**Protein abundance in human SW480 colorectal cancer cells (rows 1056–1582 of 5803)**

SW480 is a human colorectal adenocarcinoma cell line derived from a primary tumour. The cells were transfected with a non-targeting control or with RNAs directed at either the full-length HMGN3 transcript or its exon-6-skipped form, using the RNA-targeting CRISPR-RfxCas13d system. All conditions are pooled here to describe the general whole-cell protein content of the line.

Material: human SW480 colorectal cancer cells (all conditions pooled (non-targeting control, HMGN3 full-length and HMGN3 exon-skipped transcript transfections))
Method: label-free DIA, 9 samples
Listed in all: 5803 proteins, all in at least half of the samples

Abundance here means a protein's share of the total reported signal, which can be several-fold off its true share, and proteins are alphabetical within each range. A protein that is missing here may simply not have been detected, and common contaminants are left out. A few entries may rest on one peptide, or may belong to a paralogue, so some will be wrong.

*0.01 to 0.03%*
gene_name,name
ABCF2,ATP-binding cassette sub-family F member 2
ABHD10,"Palmitoyl-protein thioesterase ABHD10, mitochondrial"
ABLIM1,Actin-binding LIM protein 1
ACADM,"Medium-chain specific acyl-CoA dehydrogenase, mitochondrial"
ACADSB,"Short/branched chain specific acyl-CoA dehydrogenase, mitochondrial"
ACOX1,Peroxisomal acyl-coenzyme A oxidase 1
ACTR3,Actin-related protein 3
ADAR,Double-stranded RNA-specific adenosine deaminase
ADD3,Gamma-adducin
ADH5,Alcohol dehydrogenase class-3
ADNP,Activity-dependent neuroprotector homeobox protein
AGK,"Acylglycerol kinase, mitochondrial"
AGPS,"Alkyldihydroxyacetonephosphate synthase, peroxisomal"
AHNAK2,Protein AHNAK2
AIMP1,Aminoacyl tRNA synthase complex-interacting multifunctional protein 1
ALDH1B1,"Aldehyde dehydrogenase X, mitochondrial"
ALDH3A2,Aldehyde dehydrogenase family 3 member A2
ALDH4A1,"Delta-1-pyrroline-5-carboxylate dehydrogenase, mitochondrial"
ALDH6A1,"Methylmalonate-semialdehyde/malonate-semialdehyde dehydrogenase [acylating], mitochondrial"
ALG5,Dolichyl-phosphate beta-glucosyltransferase
ANLN,Anillin
ANXA4,Annexin A4
APEH,Acylamino-acid-releasing enzyme
APOO,MICOS complex subunit MIC26
APRT,Adenine phosphoribosyltransferase
ARCN1,Coatomer subunit delta
ARL6IP1,ADP-ribosylation factor-like protein 6-interacting protein 1
ARL6IP5,PRA1 family protein 3
ARMC10,Armadillo repeat-containing protein 10
ARPC1B,Actin-related protein 2/3 complex subunit 1B
ASH2L,Set1/Ash2 histone methyltransferase complex subunit ASH2
ASNS,Asparagine synthetase [glutamine-hydrolyzing]
ASS1,Argininosuccinate synthase
ATAD3A,ATPase family AAA domain-containing protein 3A
ATL2,Atlastin-2
ATXN2L,Ataxin-2-like protein
BAD,Bcl2-associated agonist of cell death
BAG6,Large proline-rich protein BAG6
BANF1,Barrier-to-autointegration factor
BCAS2,Pre-mRNA-splicing factor SPF27
BCAT2,"Branched-chain-amino-acid aminotransferase, mitochondrial"
BCL2L1,Bcl-2-like protein 1
BDH1,"D-beta-hydroxybutyrate dehydrogenase, mitochondrial"
BOP1,Ribosome biogenesis protein BOP1
BRI3BP,BRI3-binding protein
BRIX1,Ribosome biogenesis protein BRX1 homolog
C19orf53,Leydig cell tumor 10 kDa protein homolog
C1D,Nuclear nucleic acid-binding protein C1D
CAD,Multifunctional protein CAD
CADM4,Cell adhesion molecule 4
CAP1,Adenylyl cyclase-associated protein 1
CAPNS1,Calpain small subunit 1
CAST,Calpastatin
CAT,Catalase
CBFB,Core-binding factor subunit beta
CBX5,Chromobox protein homolog 5
CCDC124,Coiled-coil domain-containing protein 124
CCDC47,PAT complex subunit CCDC47
CCDC51,Mitochondrial potassium channel
CD82,CD82 antigen
CDC73,Parafibromin
CDCP1,CUB domain-containing protein 1
CDH1,Cadherin-1
CDK1,Cyclin-dependent kinase 1
CDK2,Cyclin-dependent kinase 2
CDK5RAP3,CDK5 regulatory subunit-associated protein 3
CDK9,Cyclin-dependent kinase 9
CDKN2AIPNL,CDKN2AIP N-terminal-like protein
CDV3,Protein CDV3 homolog
CEBPZ,CCAAT/enhancer-binding protein zeta
CEPT1,Choline/ethanolaminephosphotransferase 1
CHAF1B,Chromatin assembly factor 1 subunit B
CHCHD2,Coiled-coil-helix-coiled-coil-helix domain-containing protein 2
CHCHD6,MICOS complex subunit MIC25
CHMP2A,Charged multivesicular body protein 2a
CIRBP,Cold-inducible RNA-binding protein
CISD1,CDGSH iron-sulfur domain-containing protein 1
CKMT1B,
CLPB,Mitochondrial disaggregase
CLPX,"ATP-dependent clpX-like chaperone, mitochondrial"
CNBP,CCHC-type zinc finger nucleic acid binding protein
COLGALT1,Procollagen galactosyltransferase 1
COPA,Coatomer subunit alpha
COPG1,Coatomer subunit gamma-1
COPS3,COP9 signalosome complex subunit 3
COPS4,COP9 signalosome complex subunit 4
COPZ1,Coatomer subunit zeta-1
CORO1B,Coronin-1B
COX7C,"Cytochrome c oxidase subunit 7C, mitochondrial"
CPNE1,Copine-1
CPSF1,Cleavage and polyadenylation specificity factor subunit 1
CPSF2,Cleavage and polyadenylation specificity factor subunit 2
CPT2,"Carnitine O-palmitoyltransferase 2, mitochondrial"
CRAT,Carnitine O-acetyltransferase
CRYZ,Quinone oxidoreductase
CSDE1,Cold shock domain-containing protein E1
CSNK2B,Casein kinase II subunit beta
CST7,Cystatin-F
CSTF3,Cleavage stimulation factor subunit 3
CTBP1,C-terminal-binding protein 1
CWC15,Spliceosome-associated protein CWC15 homolog
CXADR,Coxsackievirus and adenovirus receptor
CYB5A,Cytochrome b5
CYB5R3,NADH-cytochrome b5 reductase 3
CYP27A1,"Sterol 26-hydroxylase, mitochondrial"
DARS2,"Aspartate--tRNA ligase, mitochondrial"
DDB2,DNA damage-binding protein 2
DDX39A,ATP-dependent RNA helicase DDX39A
DDX42,ATP-dependent RNA helicase DDX42
DDX47,Probable ATP-dependent RNA helicase DDX47
DDX56,Probable ATP-dependent RNA helicase DDX56
DENR,Density-regulated protein
DHCR24,Delta(24)-sterol reductase
DIDO1,Death-inducer obliterator 1
DIS3,Exosome complex exonuclease RRP44
DLG1,Disks large homolog 1
DNAH9,Dynein axonemal heavy chain 9
DNAJC3,DnaJ homolog subfamily C member 3
DNAJC7,DnaJ homolog subfamily C member 7
DNMT1,DNA (cytosine-5)-methyltransferase 1
DPP3,Dipeptidyl peptidase 3
DR1,Protein Dr1
DTYMK,Thymidylate kinase
DUT,"Deoxyuridine 5'-triphosphate nucleotidohydrolase, mitochondrial"
DYNC1I2,Cytoplasmic dynein 1 intermediate chain 2
EBP,"3-beta-hydroxysteroid-Delta(8),Delta(7)-isomerase"
ECHS1,"Enoyl-CoA hydratase, mitochondrial"
EDF1,Endothelial differentiation-related factor 1
EEF1A2,Elongation factor 1-alpha 2
EFHD2,EF-hand domain-containing protein D2
EHHADH,Peroxisomal bifunctional enzyme
EIF2A,Eukaryotic translation initiation factor 2A
EIF2S3,Eukaryotic translation initiation factor 2 subunit 3
EIF3F,Eukaryotic translation initiation factor 3 subunit F
EIF3H,Eukaryotic translation initiation factor 3 subunit H
EIF3K,Eukaryotic translation initiation factor 3 subunit K
EIF3L,Eukaryotic translation initiation factor 3 subunit L
EIF4A2,Eukaryotic initiation factor 4A-II
EIF4E,Eukaryotic translation initiation factor 4E
ELAC2,Zinc phosphodiesterase ELAC protein 2
ELOC,Elongin-C
EMC2,ER membrane protein complex subunit 2
EPB41L2,Band 4.1-like protein 2
EPCAM,Epithelial cell adhesion molecule
EPS8L2,Epidermal growth factor receptor kinase substrate 8-like protein 2
ERAL1,"GTPase Era, mitochondrial"
ERAP1,Endoplasmic reticulum aminopeptidase 1
ERMP1,Endoplasmic reticulum metallopeptidase 1
ETF1,Eukaryotic peptide chain release factor subunit 1
ETV3,ETS translocation variant 3
EWSR1,RNA-binding protein EWS
EXD2,Exonuclease 3'-5' domain-containing protein 2
EXOSC10,Exosome complex component 10
EXOSC2,Exosome complex component RRP4
EXOSC5,Exosome complex component RRP46
F11R,Junctional adhesion molecule A
FAM120A,Constitutive coactivator of PPAR-gamma-like protein 1
FAM3C,Protein FAM3C
FARSB,Phenylalanine--tRNA ligase beta subunit
FKBP10,Peptidyl-prolyl cis-trans isomerase FKBP10
FKBP11,Peptidyl-prolyl cis-trans isomerase FKBP11
FKBP3,Peptidyl-prolyl cis-trans isomerase FKBP3
FKBP5,Peptidyl-prolyl cis-trans isomerase FKBP5
FKBP9,Peptidyl-prolyl cis-trans isomerase FKBP9
FOXK1,Forkhead box protein K1
FTSJ3,pre-rRNA 2'-O-ribose RNA methyltransferase FTSJ3
FUCA1,Tissue alpha-L-fucosidase
FUCA2,Plasma alpha-L-fucosidase
FUNDC2,FUN14 domain-containing protein 2
G3BP2,Ras GTPase-activating protein-binding protein 2
GAA,Lysosomal alpha-glucosidase
GALNT6,Polypeptide N-acetylgalactosaminyltransferase 6
GATAD2A,Transcriptional repressor p66-alpha
GBA1,Lysosomal acid glucosylceramidase
GET3,ATPase GET3
GLOD4,Glyoxalase domain-containing protein 4
GNA11,Guanine nucleotide-binding protein subunit alpha-11
GNAQ,Guanine nucleotide-binding protein G(q) subunit alpha
GNB2,Guanine nucleotide-binding protein G(I)/G(S)/G(T) subunit beta-2
GNPDA1,Glucosamine-6-phosphate deaminase 1
GPC1,Glypican-1
GPD2,"Glycerol-3-phosphate dehydrogenase, mitochondrial"
GRB2,Growth factor receptor-bound protein 2
GSPT1,Eukaryotic peptide chain release factor GTP-binding subunit ERF3A
GSR,"Glutathione reductase, mitochondrial"
GTF2F2,General transcription factor IIF subunit 2
H1-3,Histone H1.3
HACD2,Very-long-chain (3R)-3-hydroxyacyl-CoA dehydratase 2
HARS1,"Histidine--tRNA ligase, cytoplasmic"
HAT1,Histone acetyltransferase type B catalytic subunit
HCCS,Holocytochrome c-type synthase
HDGFL2,Hepatoma-derived growth factor-related protein 2
HDLBP,Vigilin
HEBP1,Heme-binding protein 1
HEXA,Beta-hexosaminidase subunit alpha
HIP1,Huntingtin-interacting protein 1
HMGCL,"Hydroxymethylglutaryl-CoA lyase, mitochondrial"
HNRNPLL,Heterogeneous nuclear ribonucleoprotein L-like
HSPBP1,Hsp70-binding protein 1
HTATSF1,17S U2 SnRNP complex component HTATSF1
HTRA2,"Serine protease HTRA2, mitochondrial"
HUWE1,E3 ubiquitin-protein ligase HUWE1
ICAM1,Intercellular adhesion molecule 1
IDH1,Isocitrate dehydrogenase [NADP] cytoplasmic
IDH3G,"Isocitrate dehydrogenase [NAD] subunit gamma, mitochondrial"
IGF2BP3,Insulin-like growth factor 2 mRNA-binding protein 3
IK,Protein Red
IL22,Interleukin-22
IMP4,U3 small nucleolar ribonucleoprotein protein IMP4
IMUP,Immortalization up-regulated protein
INF2,Inverted formin-2
IPO5,Importin-5
IQGAP2,Ras GTPase-activating-like protein IQGAP2
IRF2BP2,Interferon regulatory factor 2-binding protein 2
ITGB5,Integrin beta-5
IWS1,Protein IWS1 homolog
JPT1,Jupiter microtubule associated homolog 1
JPT2,Jupiter microtubule associated homolog 2
KIF4A,Chromosome-associated kinesin KIF4A
KRAS,GTPase KRas
KRR1,KRR1 small subunit processome component homolog
KRT19,"Keratin, type I cytoskeletal 19"
L1CAM,Neural cell adhesion molecule L1
LAD1,Ladinin-1
LAMTOR1,Ragulator complex protein LAMTOR1
LANCL1,Glutathione S-transferase LANCL1
LARS1,"Leucine--tRNA ligase, cytoplasmic"
LAS1L,Ribosomal biogenesis protein LAS1L
LEMD2,LEM domain-containing protein 2
LIN7C,Protein lin-7 homolog C
LRPAP1,Alpha-2-macroglobulin receptor-associated protein
LSG1,Large subunit GTPase 1 homolog
LSR,Lipolysis-stimulated lipoprotein receptor
LSS,Lanosterol synthase
LUC7L3,Luc7-like protein 3
LYPLA1,Acyl-protein thioesterase 1
MACF1,
MAGED2,Melanoma-associated antigen D2
MARS1,"Methionine--tRNA ligase, cytoplasmic"
MCTS1,Malignant T-cell-amplified sequence 1
METTL9,Protein-L-histidine N-pros-methyltransferase
MFN2,Mitofusin-2
MGST3,"Glutathione S-transferase 3, mitochondrial"
MKKS,Molecular chaperone MKKS
MLEC,Malectin
MMP14,Matrix metalloproteinase-14
MORF4L2,Mortality factor 4-like protein 2
MPHOSPH8,M-phase phosphoprotein 8
MPST,3-mercaptopyruvate sulfurtransferase
MRM3,"rRNA methyltransferase 3, mitochondrial"
MRPL13,Large ribosomal subunit protein uL13m
MRPL17,Large ribosomal subunit protein bL17m
MRPL22,Large ribosomal subunit protein uL22m
MRPL23,Large ribosomal subunit protein uL23m
MRPL3,Large ribosomal subunit protein uL3m
MRPL39,Large ribosomal subunit protein mL39
MRPL40,Large ribosomal subunit protein mL40
MRPL44,Large ribosomal subunit protein mL44
MRPL47,Large ribosomal subunit protein uL29m
MRPL49,Large ribosomal subunit protein mL49
MRPL58,Large ribosomal subunit protein mL62
MRPS11,Small ribosomal subunit protein uS11m
MRPS16,Small ribosomal subunit protein bS16m
MRPS2,Small ribosomal subunit protein uS2m
MRPS23,Small ribosomal subunit protein mS23
MRPS27,Small ribosomal subunit protein mS27
MRPS30,Large ribosomal subunit protein mL65
MRPS7,Small ribosomal subunit protein uS7m
MT-CYB,Cytochrome b
MTCH1,Mitochondrial carrier homolog 1
MTCH2,Mitochondrial carrier homolog 2
MTREX,Exosome RNA helicase MTR4
MYCBP,c-Myc-binding protein
MYDGF,Myeloid-derived growth factor
NANS,N-acetylneuraminate-9-phosphate synthase
NAXE,NAD(P)H-hydrate epimerase
NCBP3,Nuclear cap-binding protein subunit 3
NCOA5,Nuclear receptor coactivator 5
NDUFA12,NADH dehydrogenase [ubiquinone] 1 alpha subcomplex subunit 12
NDUFA13,NADH dehydrogenase [ubiquinone] 1 alpha subcomplex subunit 13
NDUFA5,NADH dehydrogenase [ubiquinone] 1 alpha subcomplex subunit 5
NDUFA7,NADH dehydrogenase [ubiquinone] 1 alpha subcomplex subunit 7
NDUFB1,NADH dehydrogenase [ubiquinone] 1 beta subcomplex subunit 1
NDUFB3,NADH dehydrogenase [ubiquinone] 1 beta subcomplex subunit 3
NDUFB5,"NADH dehydrogenase [ubiquinone] 1 beta subcomplex subunit 5, mitochondrial"
NDUFB6,NADH dehydrogenase [ubiquinone] 1 beta subcomplex subunit 6
NDUFC2,NADH dehydrogenase [ubiquinone] 1 subunit C2
NENF,Neudesin
NFYC,Nuclear transcription factor Y subunit gamma
NIBAN2,Protein Niban 2
NMT1,Glycylpeptide N-tetradecanoyltransferase 1
NOL10,Nucleolar protein 10
NOL6,Nucleolar protein 6
NOP14,Nucleolar protein 14
NOP16,Nucleolar protein 16
NPC1,NPC intracellular cholesterol transporter 1
NPEPPS,Puromycin-sensitive aminopeptidase
NPM3,Nucleoplasmin-3
NPTN,Neuroplastin
NQO1,NAD(P)H dehydrogenase [quinone] 1
NSMF,NMDA receptor synaptonuclear signaling and neuronal migration factor
NT5E,5'-nucleotidase
NUP133,Nuclear pore complex protein Nup133
NUP153,Nuclear pore complex protein Nup153
NUP160,Nuclear pore complex protein Nup160
NUP205,Nuclear pore complex protein Nup205
NUP210L,Nuclear pore membrane glycoprotein 210-like
NUP214,Nuclear pore complex protein Nup214
NUP88,Nuclear pore complex protein Nup88
NUP98,Nuclear pore complex protein Nup98-Nup96
OSBPL8,Oxysterol-binding protein-related protein 8
OXA1L,Mitochondrial inner membrane protein OXA1L
OXCT1,"Succinyl-CoA:3-ketoacid coenzyme A transferase 1, mitochondrial"
P4HA1,Prolyl 4-hydroxylase subunit alpha-1
P4HA2,Prolyl 4-hydroxylase subunit alpha-2
PABPC4,Polyadenylate-binding protein 4
PABPN1,Polyadenylate-binding protein 2
PAIP2,Polyadenylate-binding protein-interacting protein 2
PAK2,Serine/threonine-protein kinase PAK 2
PCNP,PEST proteolytic signal-containing nuclear protein
PCYOX1,Prenylcysteine oxidase 1
PCYT1A,Choline-phosphate cytidylyltransferase A
PDCD10,Programmed cell death protein 10
PDCD11,Protein RRP5 homolog
PDCD6,Programmed cell death protein 6
PDE12,"2',5'-phosphodiesterase 12"
PDIA5,Protein disulfide-isomerase A5
PDS5A,Sister chromatid cohesion protein PDS5 homolog A
PDS5B,Sister chromatid cohesion protein PDS5 homolog B
PEF1,Peflin
PFDN5,Prefoldin subunit 5
PFDN6,Prefoldin subunit 6
PHF6,PHD finger protein 6
PKP3,Plakophilin-3
PLD3,5'-3' exonuclease PLD3
PLIN3,Perilipin-3
PLPBP,Pyridoxal phosphate homeostasis protein
POLD2,DNA polymerase delta subunit 2
POLR1C,DNA-directed RNA polymerases I and III subunit RPAC1
POLR1G,DNA-directed RNA polymerase I subunit RPA34
POLR2F,"DNA-directed RNA polymerases I, II, and III subunit RPABC2"
PPA1,Inorganic pyrophosphatase
PPA2,"Inorganic pyrophosphatase 2, mitochondrial"
PPFIBP1,Liprin-beta-1
PPIL1,Peptidyl-prolyl cis-trans isomerase-like 1
PPP1CC,Serine/threonine-protein phosphatase PP1-gamma catalytic subunit
PPP1R12A,Protein phosphatase 1 regulatory subunit 12A
PPP4C,Serine/threonine-protein phosphatase 4 catalytic subunit
PRCP,Lysosomal Pro-X carboxypeptidase
PRF1,Perforin-1
PRMT5,Protein arginine N-methyltransferase 5
PRPF31,U4/U6 small nuclear ribonucleoprotein Prp31
PRPF40A,Pre-mRNA-processing factor 40 homolog A
PRRC1,Protein PRRC1
PSMA3,Proteasome subunit alpha type-3
PSMA5,Proteasome subunit alpha type-5
PSMA7,Proteasome subunit alpha type-7
PSMB1,Proteasome subunit beta type-1
PSMB6,Proteasome subunit beta type-6
PSMB7,Proteasome subunit beta type-7
PSMD3,26S proteasome non-ATPase regulatory subunit 3
PSMD4,26S proteasome non-ATPase regulatory subunit 4
PSME2,Proteasome activator complex subunit 2
PTBP3,Polypyrimidine tract-binding protein 3
PTGFRN,Prostaglandin F2 receptor negative regulator
PYCR1,"Pyrroline-5-carboxylate reductase 1, mitochondrial"
RAB18,Ras-related protein Rab-18
RAB2A,Ras-related protein Rab-2A
RAB8A,Ras-related protein Rab-8A
RAD21,Double-strand-break repair protein rad21 homolog
RANBP2,E3 SUMO-protein ligase RanBP2
RBM10,
RBM26,RNA-binding protein 26
RDH11,Retinol dehydrogenase 11
RDH14,Retinol dehydrogenase 14
RFC2,Replication factor C subunit 2
RFC3,Replication factor C subunit 3
RFC4,Replication factor C subunit 4
RFC5,Replication factor C subunit 5
RFT1,Man(5)GlcNAc(2)-PP-dolichol translocation protein RFT1
RHOG,Rho-related GTP-binding protein RhoG
RHOT1,Mitochondrial Rho GTPase 1
RIOX1,Ribosomal oxygenase 1
RNH1,Ribonuclease inhibitor
ROCK2,Rho-associated protein kinase 2
RPA1,Replication protein A 70 kDa DNA-binding subunit
RPA2,Replication protein A 32 kDa subunit
RPA3,Replication protein A 14 kDa subunit
RPL37A,Large ribosomal subunit protein eL43
RPS29,Small ribosomal subunit protein uS14
RPS4X,"Small ribosomal subunit protein eS4, X isoform"
RRP1B,Ribosomal RNA processing protein 1 homolog B
RTF1,RNA polymerase-associated protein RTF1 homolog
SARS1,"Serine--tRNA ligase, cytoplasmic"
SARS2,"Serine--tRNA ligase, mitochondrial"
SART1,U4/U6.U5 tri-snRNP-associated protein 1
SART3,"Spliceosome associated factor 3, U4/U6 recycling protein"
SBDS,Ribosome maturation protein SBDS
SCAMP2,Secretory carrier-associated membrane protein 2
SCFD1,Sec1 family domain-containing protein 1
SCO1,"Protein SCO1 homolog, mitochondrial"
SCRIB,
SCRN1,Secernin-1
SDF4,45 kDa calcium-binding protein
SEC11A,Signal peptidase complex catalytic subunit SEC11A
SEC16A,Protein transport protein Sec16A
SEC62,Translocation protein SEC62
SEC63,Translocation protein SEC63 homolog
SEPTIN11,Septin-11
SERPINB1,Leukocyte elastase inhibitor
SERPINE1,Plasminogen activator inhibitor 1
SET,Protein SET
SFXN3,Sideroflexin-3
SGPL1,Sphingosine-1-phosphate lyase 1
SGTA,Small glutamine-rich tetratricopeptide repeat-containing protein alpha
SH3BGRL3,SH3 domain-binding glutamic acid-rich-like protein 3
SIGMAR1,Sigma non-opioid intracellular receptor 1
SIN3A,Paired amphipathic helix protein Sin3a
SLC25A11,Mitochondrial 2-oxoglutarate/malate carrier protein
SLC5A3,Sodium/myo-inositol cotransporter
SLIRP,"SRA stem-loop-interacting RNA-binding protein, mitochondrial"
SMARCC2,SWI/SNF complex subunit SMARCC2
SMARCE1,SWI/SNF-related matrix-associated actin-dependent regulator of chromatin subfamily E member 1
SMC2,Structural maintenance of chromosomes protein 2
SMC4,Structural maintenance of chromosomes protein 4
SMU1,WD40 repeat-containing protein SMU1
SNRNP40,U5 small nuclear ribonucleoprotein 40 kDa protein
SNRPB2,U2 small nuclear ribonucleoprotein B''
SNRPD1,Small nuclear ribonucleoprotein Sm D1
SNW1,SNW domain-containing protein 1
SON,Protein SON
SPCS1,Signal peptidase complex subunit 1
SPOUT1,28S rRNA (uridine-N(3))-methyltransferase
SPR,Sepiapterin reductase
SPRY4,Protein sprouty homolog 4
SPRYD4,SPRY domain-containing protein 4
SPTLC1,Serine palmitoyltransferase 1
SQOR,"Sulfide:quinone oxidoreductase, mitochondrial"
SQSTM1,Sequestosome-1
SRP68,Signal recognition particle subunit SRP68
SRSF11,Serine/arginine-rich splicing factor 11
SRSF5,Serine/arginine-rich splicing factor 5
ST14,Suppressor of tumorigenicity 14 protein
STAG2,Cohesin subunit SA-2
STAU1,Double-stranded RNA-binding protein Staufen homolog 1
STRA6,Receptor for retinol uptake STRA6
STRBP,Spermatid perinuclear RNA-binding protein
STRN,Striatin
STX4,Syntaxin-4
SUPV3L1,"ATP-dependent RNA helicase SUPV3L1, mitochondrial"
SYPL1,Synaptophysin-like protein 1
TARS1,"Threonine--tRNA ligase 1, cytoplasmic"
Tax_Id=9606,
TBCA,Tubulin-specific chaperone A
TBL1XR1,F-box-like/WD repeat-containing protein TBL1XR1
TENM1,Teneurin-1
TFB1M,"Dimethyladenosine transferase 1, mitochondrial"
THEM6,Protein THEM6
THOC2,THO complex subunit 2
THOC6,THO complex subunit 6
THYN1,Thymocyte nuclear protein 1
TIAL1,Nucleolysin TIAR
TIMM10,Mitochondrial import inner membrane translocase subunit Tim10
TIMM8B,Mitochondrial import inner membrane translocase subunit Tim8 B
TJP2,Tight junction protein 2
TLN1,Talin-1
TLR3,Toll-like receptor 3
TM9SF2,Transmembrane 9 superfamily member 2
TMED4,Transmembrane emp24 domain-containing protein 4
TMED7,Transmembrane emp24 domain-containing protein 7
TMEM11,"Transmembrane protein 11, mitochondrial"
TMEM123,Porimin
TMEM205,Transmembrane protein 205
TMEM45B,Transmembrane protein 45B
TMEM97,Sigma intracellular receptor 2
TNKS1BP1,182 kDa tankyrase-1-binding protein
TOMM20,Mitochondrial import receptor subunit TOM20 homolog
TOMM70,Mitochondrial import receptor subunit TOM70
TOR1AIP2,
TP53,Cellular tumor antigen p53
TRMT112,Multifunctional methyltransferase subunit TRM112-like protein
TSN,Translin
TSR1,Pre-rRNA-processing protein TSR1 homolog
TTC1,Tetratricopeptide repeat protein 1
TUBB,Tubulin beta chain
TUBB4B,Tubulin beta-4B chain
TUBB6,Tubulin beta-6 chain
UBE2V2,Ubiquitin-conjugating enzyme E2 variant 2
UBL5,Ubiquitin-like protein 5
UBLCP1,Ubiquitin-like domain-containing CTD phosphatase 1
UBXN7,UBX domain-containing protein 7
UCHL3,Ubiquitin carboxyl-terminal hydrolase isozyme L3
UFD1,Ubiquitin recognition factor in ER-associated degradation protein 1
UFL1,E3 UFM1-protein ligase 1
UGP2,UTP--glucose-1-phosphate uridylyltransferase
UHRF1,E3 ubiquitin-protein ligase UHRF1
UQCRB,Cytochrome b-c1 complex subunit 7
UQCRH,"Cytochrome b-c1 complex subunit 6, mitochondrial"
USP14,Ubiquitin carboxyl-terminal hydrolase 14
USP39,Ubiquitin carboxyl-terminal hydrolase 39
USP7,Ubiquitin carboxyl-terminal hydrolase 7
UTP14A,U3 small nucleolar RNA-associated protein 14 homolog A
UTP3,Something about silencing protein 10
VAMP3,Vesicle-associated membrane protein 3
VCL,Vinculin
VPS26A,Vacuolar protein sorting-associated protein 26A
VPS29,Vacuolar protein sorting-associated protein 29
WBP11,WW domain-binding protein 11
WDR17,WD repeat-containing protein 17
WDR3,WD repeat-containing protein 3
WDR36,WD repeat-containing protein 36
WDR43,WD repeat-containing protein 43
WDR55,WD repeat-containing protein 55
WDR77,Methylosome protein WDR77
WDR82,WD repeat-containing protein 82
WRNIP1,ATPase WRNIP1
XPO1,Exportin-1
XRCC1,DNA repair protein XRCC1
YARS1,"Tyrosine--tRNA ligase, cytoplasmic"
YLPM1,YLP motif-containing protein 1
YME1L1,ATP-dependent zinc metalloprotease YME1L1
ZC3H14,Zinc finger CCCH domain-containing protein 14
ZC3H18,Zinc finger CCCH domain-containing protein 18
ZC3HAV1,Zinc finger CCCH-type antiviral protein 1
ZMPSTE24,CAAX prenyl protease 1 homolog
ZRANB2,Zinc finger Ran-binding domain-containing protein 2
ZYX,Zyxin